## SAUSA300_2459 (Transcriptional regulator, MarR family) in Staphylococcus aureus

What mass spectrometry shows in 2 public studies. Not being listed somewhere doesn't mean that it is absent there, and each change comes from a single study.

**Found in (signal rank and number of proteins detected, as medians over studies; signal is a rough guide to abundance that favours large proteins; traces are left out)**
* cultured cells [#1200 of 1900 (1 study)]

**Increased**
* 6 µM L15 (5 h) vs DMSO — Staphylococcus aureus USA300 Lac (JE2) cells — 3× (n=4)
* 6 h vs 3 h of growth — cells of Staphylococcus aureus USA300 LAC grown in TSB — 1.6× (n=4)
* 16 h vs 3 h of growth — cells of Staphylococcus aureus USA300 LAC grown in TSB — 1.8× (n=4)
* 16 h vs 3 h of growth — secreted proteins from Staphylococcus aureus USA300 LAC cultures grown in TSB — 2.3× (n=4)